Drosophila melanogaster Trax FI16517p1

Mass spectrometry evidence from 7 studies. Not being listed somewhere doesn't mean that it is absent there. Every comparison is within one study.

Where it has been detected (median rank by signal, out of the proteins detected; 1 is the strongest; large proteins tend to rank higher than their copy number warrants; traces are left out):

S2R+ cells [rank 1400 of 4200 (1 study)]
head [rank 2600 of 5800 (2 studies, 1900 to 3400)]
testis [rank 2700 of 5700 (1 study)]
prepupa [rank 3700 of 6900 (1 study)]

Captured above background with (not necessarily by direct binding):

formaldehyde crosslinked vs non-crosslinked [oligo-dT polyA+ RNA pull-downs from Drosophila S2 cells]: 6.6x (n=3)
poly(A:U) vs poly(U) [nucleic acid affinity pull-downs from lysates of Drosophila melanogaster S2 cells]: quantified only in poly(A:U) (n=3)